rhoptry kinase family protein ROP39 (TGGT1_262050), Toxoplasma gondii

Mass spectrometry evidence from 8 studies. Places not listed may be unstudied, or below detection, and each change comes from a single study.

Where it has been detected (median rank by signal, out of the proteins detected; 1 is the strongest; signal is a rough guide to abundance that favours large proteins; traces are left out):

  tachyzoites | #600 of 4400 (3 studies, 430 to 1100)
  cultured cells | #510 of 2600 (1 study)

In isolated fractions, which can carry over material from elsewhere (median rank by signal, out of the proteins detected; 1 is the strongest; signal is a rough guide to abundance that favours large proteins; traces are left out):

  tachyzoites, cytoskeleton | #170 of 980 (1 study)

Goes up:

  Toxoplasma gondii infection vs uninfected [cultured human cells]: quantified only in infected (n=6)

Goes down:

  RON13 knock-down vs parental ΔKu80 strain [extracellular RH ΔKu80 Toxoplasma gondii tachyzoites harvested from human foreskin fibroblast cultures]: 6× (n=4)
  RNA-binding-deficient TgPRO mutant vs wild-type TgPRO, both at ambient 21% oxygen [Toxoplasma gondii tachyzoites (RH dKU80 background) complemented with TgPRO, grown in human fibroblasts and isolated]: 2.8× (n=3)
  RNA-binding-deficient TgPRO mutant vs wild-type TgPRO, both at reduced 1% oxygen [Toxoplasma gondii tachyzoites (RH dKU80 background) complemented with TgPRO, grown in human fibroblasts and isolated]: 2.4× (n=3)

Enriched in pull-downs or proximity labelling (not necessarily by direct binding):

  MyoL-Ty pull-down vs control pull-down [anti-Ty immunoprecipitations from soluble lysate of Toxoplasma gondii tachyzoites]: 7.1× (n=3)